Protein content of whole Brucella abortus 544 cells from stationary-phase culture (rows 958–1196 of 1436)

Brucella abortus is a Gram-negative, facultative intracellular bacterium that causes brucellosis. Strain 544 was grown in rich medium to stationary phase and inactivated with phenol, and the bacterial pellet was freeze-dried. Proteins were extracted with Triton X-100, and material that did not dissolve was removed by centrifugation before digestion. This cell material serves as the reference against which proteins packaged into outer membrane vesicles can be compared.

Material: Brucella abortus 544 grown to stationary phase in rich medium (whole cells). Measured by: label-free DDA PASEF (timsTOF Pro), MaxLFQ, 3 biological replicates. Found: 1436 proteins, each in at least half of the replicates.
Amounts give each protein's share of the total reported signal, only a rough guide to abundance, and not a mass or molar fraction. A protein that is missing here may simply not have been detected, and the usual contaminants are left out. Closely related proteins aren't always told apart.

symbol	protein name	abundance (%)	found in
cmk	Cytidylate kinase	0.019	3/3
hemH	Ferrochelatase	0.019	3/3
BAB1_1985	TIGR02302 family protein	0.019	3/3
BAB1_1008	Arsenate reductase	0.019	3/3
BAB1_0843	Lipoprotein-releasing ABC transporter permease subunit	0.019	3/3
BAB2_0701	Binding-protein-dependent transport systems inner membrane component:Sodium:dicarboxylate symporter	0.019	3/3
prfB	Peptide chain release factor 2	0.019	3/3
msrA	Peptide methionine sulfoxide reductase MsrA	0.019	3/3
BAB1_0224	ATP/GTP-binding site motif A (P-loop):ABC transporter:AAA ATPase	0.019	3/3
BAB2_0461	Cell division protein FtsZ:Short-chain dehydrogenase/reductase SDR:Glucose/ribitol dehydrogenase	0.019	3/3
lysS	Lysine--tRNA ligase	0.019	3/3
BAB1_1469	SAM (And some other nucleotide) binding motif:Generic methyltransferase:Bacterial regulatory protein, ArsR family	0.019	3/3
BAB1_2133	DUF1330 domain-containing protein	0.019	3/3
BAB1_0063	Cytoplasmic protein	0.019	3/3
BAB1_0661	BON domain-containing protein	0.019	3/3
BAB2_0208	DUF374 domain-containing protein	0.019	3/3
BAB1_1989	prephenate dehydrogenase	0.019	3/3
rnr	Ribonuclease R	0.019	3/3
BAB1_1609	DUF1153 domain-containing protein	0.019	3/3
BAB2_0160	DUF2195 family protein	0.019	3/3
BAB1_1964	Tetracycline resistance protein:NADH-ubiquinone oxidoreductase, chain 4:General substrate transporter:Major facilitator super	0.019	2/3
BAB2_0415	Uncharacterized protein	0.019	3/3
BAB1_0960	Heavy metal transport/detoxification protein:Heavy metal binding	0.019	3/3
nuoB	NADH-quinone oxidoreductase subunit B	0.019	3/3
BAB1_1500	Na+/Pi-cotransporter	0.019	3/3
BAB2_0398	Type I restriction-modification enzyme, S subunit	0.019	3/3
BAB1_1987	Generic methyltransferase	0.019	3/3
plsX	Phosphate acyltransferase	0.019	3/3
BAB1_0349	5-aminolevulinate synthase	0.019	3/3
BAB1_0781	3-hydroxyisobutyryl-CoA hydrolase	0.019	3/3
BAB1_1696	GCN5-related N-acetyltransferase	0.019	3/3
BAB2_0352	Neutral zinc metallopeptidases, zinc-binding region	0.019	3/3
BAB1_0809	Putative agmatinase:Arginase/agmatinase/formiminoglutamase	0.019	3/3
BAB1_1112	Acriflavin resistance protein	0.019	3/3
BAB1_0175	dITP/XTP pyrophosphatase	0.019	3/3
xseB	Exodeoxyribonuclease 7 small subunit	0.019	3/3
lpxD	UDP-3-O-acylglucosamine N-acyltransferase	0.018	3/3
rbsB-1	Periplasmic binding protein/LacI transcriptional regulator	0.018	3/3
BAB1_0580	Prokaryotic transcription elongation factor GreA/GreB	0.018	3/3
moaD	Molybdopterin synthase sulfur carrier subunit	0.018	3/3
BAB2_0280	Shikimate kinase:ATP/GTP-binding site motif A (P-loop):ABC transporter:AAA ATPase	0.018	3/3
BAB1_2051	Dihydrodipicolinate synthase family protein	0.018	3/3
BAB1_1846	Peptidase M23/M37	0.018	3/3
BAB1_0644	Type-4 uracil-DNA glycosylase	0.018	3/3
BAB1_1430	UPF0303 protein BAB1_1430	0.018	3/3
BAB2_0471	Glutamine synthetase, catalytic domain	0.018	3/3
hsdR	Type I restriction enzyme endonuclease subunit	0.018	3/3
BAB1_1635	Short-chain dehydrogenase/reductase SDR:Glucose/ribitol dehydrogenase	0.018	3/3
ugpC	sn-glycerol-3-phosphate import ATP-binding protein UgpC	0.018	3/3
BAB1_2105	DNA 3'-5' helicase	0.018	2/3
BAB1_1353	CBS domain:Transporter associated domain:Integral membrane protein TerC family	0.018	3/3
BAB1_0928	TPR repeat	0.018	3/3
BAB1_1591	DUF2333 family protein	0.018	3/3
BAB1_0054	Iron-sulfur cluster carrier protein	0.018	3/3
BAB2_0476	Glutamate--cysteine ligase	0.018	3/3
acpS	Holo-[acyl-carrier-protein] synthase	0.018	3/3
BAB1_1074	Alanine--tRNA ligase	0.018	2/3
BAB2_0528	Oxidoreductase, N-terminal:Oxidoreductase, C-terminal:TrkA potassium uptake protein	0.018	3/3
BAB1_0859	Glutathione S-transferase, N-terminal:Glutathione S-transferase, C-terminal	0.018	3/3
BAB1_1466	Putative peptidoglycan binding domain 1	0.018	3/3
BAB1_0999	Glycosyltransferase	0.018	3/3
BAB2_0022	Bacterial regulatory protein, GntR family	0.018	3/3
BAB1_0785	Putative peptidoglycan binding domain 1:Twin-arginine translocation pathway signal	0.018	3/3
BAB2_0289	Pyruvate decarboxylase	0.018	3/3
BAB2_0844	Medium/long-chain acyl-CoA thioesterase YigI	0.017	3/3
BAB1_1463	Heat shock protein DnaJ, N-terminal	0.017	3/3
hisG	ATP phosphoribosyltransferase	0.017	3/3
hisF	Imidazole glycerol phosphate synthase subunit HisF	0.017	3/3
folA	Dihydrofolate reductase	0.017	3/3
BAB1_0964	DUF2497 domain-containing protein	0.017	3/3
BAB1_1296	Peptidase M15A C-terminal domain-containing protein	0.017	3/3
lysA	Diaminopimelate decarboxylase	0.017	3/3
argB	Acetylglutamate kinase	0.017	3/3
znuA	High-affinity zinc uptake system protein ZnuA	0.017	3/3
BAB1_1995	DUF218 domain-containing protein	0.017	3/3
BAB1_2120	Palmitoyl-protein thioesterase ABHD10, mitochondrial	0.017	3/3
trpC	Indole-3-glycerol phosphate synthase	0.017	3/3
BAB2_0199	Methyltransferase	0.017	3/3
BAB2_0483	Periplasmic binding protein	0.017	3/3
BAB1_1019	Pseudouridine synthase	0.017	3/3
BAB1_0465	Cytokinin riboside 5'-monophosphate phosphoribohydrolase	0.017	3/3
sppA	Clp protease:Peptidase U7:Signal peptide peptidase, SppA 36 kDa type	0.017	3/3
BAB1_1623	AsmA	0.017	3/3
BAB1_1576	Glutamine amidotransferase domain-containing protein	0.017	2/3
BAB2_0758	NADH:ubiquinone reductase (non-electrogenic)	0.017	3/3
BAB2_0405	FMN/related compound-binding core	0.017	3/3
BAB1_0374	(S)-ureidoglycine aminohydrolase	0.017	3/3
BAB2_0078	Probable branched-chain-amino-acid aminotransferase	0.017	3/3
hrcA	Heat-inducible transcription repressor HrcA	0.017	3/3
BAB2_0142	NAD-dependent epimerase/dehydratase domain-containing protein	0.017	3/3
BAB1_1713	Uncharacterized protein	0.017	2/3
nadE	Glutamine-dependent NAD(+) synthetase	0.017	3/3
BAB2_0096	Bacterial regulatory protein LysR, HTH motif:LysR substrate binding domain	0.017	3/3
BAB1_0895	Deoxyguanosinetriphosphate triphosphohydrolase-like protein	0.016	3/3
nuoK	NADH-quinone oxidoreductase subunit K	0.016	3/3
pdxA	4-hydroxythreonine-4-phosphate dehydrogenase	0.016	3/3
BAB1_0184	Stress-response A/B barrel domain-containing protein	0.016	3/3
BAB1_1864	Uncharacterized protein	0.016	2/3
aroE	Shikimate dehydrogenase (NADP(+))	0.016	3/3
BAB2_0020	Sigma-70 region 2	0.016	3/3
purK	N5-carboxyaminoimidazole ribonucleotide synthase	0.016	3/3
BAB1_0206	Bacterial regulatory protein LacI, HTH motif:Periplasmic binding protein/LacI transcriptional regulator	0.016	3/3
BAB1_0140	UspA domain-containing protein	0.016	3/3
BAB1_0561	mannose-1-phosphate guanylyltransferase	0.016	3/3
BAB1_1611	Myosin-14	0.016	3/3
glmS	Glutamine--fructose-6-phosphate aminotransferase [isomerizing]	0.016	2/3
BAB1_2178	TrkA potassium uptake protein:D-isomer specific 2-hydroxyacid dehydrogenase, catalytic domain:D-isomer specific 2-hydroxyacid	0.016	3/3
BAB1_0448	Phosphoglycerate/bisphosphoglycerate mutase	0.016	3/3
BAB1_1996	Membrane protein, putative	0.016	3/3
BAB1_0047	ErfK/YbiS/YcfS/YnhG:Twin-arginine translocation pathway signal	0.016	3/3
murB	UDP-N-acetylenolpyruvoylglucosamine reductase	0.016	3/3
BAB2_0009	Adenine nucleotide translocator 1:Basic membrane lipoprotein	0.016	3/3
BAB1_2164	YlxR domain-containing protein	0.016	3/3
BAB1_1294	Aminotransferase	0.016	3/3
purU	Formyltetrahydrofolate deformylase	0.016	3/3
BAB2_0292	Sugar transporter	0.015	3/3
BAB2_0029	Short-chain dehydrogenase/reductase SDR:Glucose/ribitol dehydrogenase	0.015	3/3
BAB1_0517	Haloacid dehalogenase-like hydrolase:HAD-superfamily hydrolase, subfamily IA, variant 3	0.015	3/3
BAB1_1720	Sel1-like repeat	0.015	3/3
BAB1_0883	Eukaryotic/viral aspartic protease, active site	0.015	3/3
BAB1_1089	Nucleoside triphosphate pyrophosphohydrolase	0.015	3/3
eryC	D-erythrulose 1-phosphate 3-epimerase	0.015	3/3
mntH	Divalent metal cation transporter MntH	0.015	3/3
lpxC	UDP-3-O-acyl-N-acetylglucosamine deacetylase	0.015	3/3
BAB1_0081	Lipolytic enzyme, G-D-S-L family	0.015	3/3
rnc	Ribonuclease 3	0.015	3/3
BAB1_2069	7-methyl-GTP pyrophosphatase	0.015	3/3
BAB1_0325	Solute-binding protein/glutamate receptor:Bacterial extracellular solute-binding protein, family 3	0.015	3/3
pyrB	Aspartate carbamoyltransferase catalytic subunit	0.015	3/3
BAB2_0304	N-formylglutamate amidohydrolase	0.015	3/3
metG	Methionine--tRNA ligase	0.015	3/3
def-2	Peptide deformylase	0.015	3/3
phbA-1	Beta-ketothiolase	0.015	3/3
rpmA	Large ribosomal subunit protein bL27	0.015	2/3
BAB2_0316	Molybdopterin oxidoreductase:Molydopterin dinucleotide binding domain	0.015	2/3
BAB2_0559	Hydantoinase/oxoprolinase:Hydantoinase B/oxoprolinase	0.015	3/3
BAB2_0071	Outer membrane beta-barrel protein	0.015	3/3
BAB1_0445	Surface antigen domain-containing protein	0.015	3/3
BAB2_0272	VOC domain-containing protein	0.015	3/3
BAB1_0714	DinB	0.015	3/3
BAB2_0477	Ribosomal RNA small subunit methyltransferase E	0.015	3/3
apt	Adenine phosphoribosyltransferase	0.015	3/3
lolD	Lipoprotein-releasing system ATP-binding protein LolD	0.015	3/3
rlmH	Ribosomal RNA large subunit methyltransferase H	0.015	3/3
nnrD	Bifunctional NAD(P)H-hydrate repair enzyme	0.015	3/3
BAB2_0946	Isoprenylcysteine carboxyl methyltransferase	0.014	3/3
BAB2_0780	Bacterial regulatory protein, ArsR family	0.014	3/3
hisH	Imidazole glycerol phosphate synthase subunit HisH	0.014	3/3
BAB1_1573	Chaperonin clpA/B:AAA ATPase	0.014	3/3
pth	Peptidyl-tRNA hydrolase	0.014	3/3
BAB2_0896	Uncharacterized protein	0.014	3/3
ureG1	Urease accessory protein UreG 1	0.014	3/3
ilvN	Acetolactate synthase small subunit	0.014	3/3
der	GTPase Der	0.014	2/3
era	GTPase Era	0.014	3/3
eryA	Erythritol kinase	0.014	3/3
BAB2_0633	NUDIX hydrolase	0.014	2/3
BAB2_0246	ATP/GTP-binding site motif A (P-loop):Cobalamin synthesis protein/P47K	0.014	3/3
pyrH	Uridylate kinase	0.014	3/3
BAB2_0989	Haloacid dehalogenase-like hydrolase:HAD-superfamily hydrolase, subfamily IA, variant 3	0.014	3/3
gltB	Glutamate synthase	0.014	3/3
nrdF	Ribonucleoside-diphosphate reductase subunit beta	0.014	2/3
BAB1_1406	ATP/GTP-binding site motif A (P-loop)	0.014	3/3
BAB2_0714	3-methyl-2-oxobutanoate dehydrogenase (2-methylpropanoyl-transferring)	0.014	3/3
aroQ	3-dehydroquinate dehydratase	0.014	3/3
bolA	Basic helix-loop-helix dimerization domain bHLH:BolA-like protein	0.014	3/3
BAB1_0490	Modulator of DNA gyrase	0.014	3/3
BAB1_0236	Amidohydrolase 2	0.014	2/3
coaA	Pantothenate kinase	0.014	3/3
arcB	Ornithine carbamoyltransferase	0.014	3/3
BAB2_0173	Bacterial regulatory protein LysR, HTH motif:Helix-turn-helix, Fis-type:LysR substrate binding domain	0.014	3/3
BAB1_1476	Esterase/lipase/thioesterase, active site:Prolyl aminopeptidase S33	0.014	2/3
BAB2_0492	Alpha-catenin:Short-chain dehydrogenase/reductase SDR:Glucose/ribitol dehydrogenase	0.014	3/3
BAB2_0971	ATP/GTP-binding site motif A (P-loop):ABC transporter:AAA ATPase	0.013	2/3
ruvA	Holliday junction branch migration complex subunit RuvA	0.013	3/3
BAB1_0248	L-fuconate dehydratase	0.013	3/3
BAB1_1899	Glyoxalase/Bleomycin resistance protein/dioxygenase domain	0.013	3/3
pstB	Phosphate import ATP-binding protein PstB	0.013	3/3
pncB	Nicotinate phosphoribosyltransferase	0.013	3/3
BAB2_0196	RNA-binding region RNP-1 (RNA recognition motif):Nickel-dependent hydrogenase b-type cytochrome subunit	0.013	3/3
BAB1_0908	ATP/GTP-binding site motif A (P-loop)	0.013	3/3
ribH1	6,7-dimethyl-8-ribityllumazine synthase 1	0.013	3/3
msrB	Peptide methionine sulfoxide reductase MsrB	0.013	3/3
BAB1_0004	Molybdopterin-synthase adenylyltransferase	0.013	3/3
BAB1_1865	Uncharacterized protein	0.013	3/3
ispDF	Bifunctional enzyme IspD/IspF	0.013	3/3
hisA	1-(5-phosphoribosyl)-5-[(5-phosphoribosylamino)methylideneamino] imidazole-4-carboxamide isomerase	0.013	3/3
hflX	GTPase HflX	0.013	3/3
slyX	Protein SlyX homolog	0.013	3/3
proC	Pyrroline-5-carboxylate reductase	0.013	2/3
BAB1_1838	pyridoxal kinase	0.013	3/3
BAB2_1042	Alpha/beta hydrolase fold:Biotin/lipoyl attachment:Esterase/lipase/thioesterase, active site:2-oxo acid dehydrogenase, acyltr	0.013	3/3
BAB2_1011	ABC transporter, transmembrane region:ATP/GTP-binding site motif A (P-loop):ABC transporter:AAA ATPase	0.013	3/3
BAB1_0528	DUF1499 domain-containing protein	0.013	3/3
BAB1_0304	histidine kinase	0.013	3/3
znuC	Zinc import ATP-binding protein ZnuC	0.013	3/3
BAB2_1082	Ferric-uptake regulator	0.013	3/3
ackA	Acetate kinase	0.013	3/3
BAB1_1355	Calcium-binding EF-hand	0.013	3/3
hutC	Histidine utilization repressor	0.013	3/3
purM	Phosphoribosylformylglycinamidine cyclo-ligase	0.013	2/3
BAB2_0469	NAD binding site:Pyridine nucleotide-disulphide oxidoreductase, class I:FAD dependent oxidoreductase	0.013	3/3
BAB1_0008	Binding-protein-dependent transport systems inner membrane component	0.013	3/3
BAB1_1561	ABC transporter, transmembrane region:ATP/GTP-binding site motif A (P-loop):ABC transporter:AAA ATPase	0.012	3/3
BAB1_0948	Fe-S cluster assembly protein SufB	0.012	3/3
BAB1_0345	Flagellar transcriptional regulator FtcR	0.012	3/3
coaE	Dephospho-CoA kinase	0.012	3/3
pcaH	Intradiol ring-cleavage dioxygenase	0.012	3/3
trmFO	Methylenetetrahydrofolate--tRNA-(uracil-5-)-methyltransferase TrmFO	0.012	2/3
cobI	Uroporphyrin-III C/tetrapyrrole (Corrin/Porphyrin) methyltransferase:Precorrin-2 C20-methyltransferase	0.012	3/3
BAB1_0853	Inositol phosphatase/fructose-1,6-bisphosphatase:Inositol monophosphatase	0.012	2/3
BAB2_1062	Spermidine/putrescine-binding periplasmic protein	0.012	3/3
cscK	Ribokinase:Carbohydrate kinase, PfkB	0.012	2/3
moaA	GTP 3',8-cyclase	0.012	2/3
BAB1_1828	TPM domain-containing protein	0.012	2/3
gltX1	Glutamate--tRNA ligase 1	0.012	2/3
potA	Spermidine/putrescine import ATP-binding protein PotA	0.012	3/3
BAB2_0763	histidine kinase	0.012	3/3
BAB1_2180	NLP/P60	0.012	2/3
BAB1_1787	Probable farnesyl diphosphate synthase	0.012	2/3
BAB1_1054	ATP/GTP-binding site motif A (P-loop):YcjX-like protein	0.012	3/3
BAB2_0962	Bacterial regulatory proteins, AsnC family:Bacterial regulatory protein, GntR family	0.012	3/3
BAB1_0329	Pollen allergen Poa pIX/Phl pVI, C-terminal	0.012	3/3
moaC	Cyclic pyranopterin monophosphate synthase	0.012	3/3
BAB1_2181	Bacterial regulatory protein, MarR family	0.012	3/3
BAB1_1510	ABC transporter	0.012	2/3
BAB1_0138	ErfK/YbiS/YcfS/YnhG	0.012	3/3
BAB2_0072	CBS domain:Cytochrome b5:Sugar isomerase (SIS):KpsF/GutQ family protein	0.012	3/3
galM	Aldose 1-epimerase	0.012	2/3
virB9	Type IV secretion system protein virB9	0.012	2/3
BAB2_0355	ATP/GTP-binding site motif A (P-loop)	0.012	2/3
prmC	Release factor glutamine methyltransferase	0.012	2/3
BAB2_0777	Bacterial regulatory protein, GntR family	0.012	2/3
bipA	Large ribosomal subunit assembly factor BipA	0.012	2/3
BAB1_2128	Oxidoreductase, N-terminal:Oxidoreductase, C-terminal	0.012	3/3
BAB1_1586	Anthranilate synthase	0.012	2/3
queF	NADPH-dependent 7-cyano-7-deazaguanine reductase	0.011	3/3
glyQ	Glycine--tRNA ligase alpha subunit	0.011	2/3
csaA	T-RNA-binding region	0.011	2/3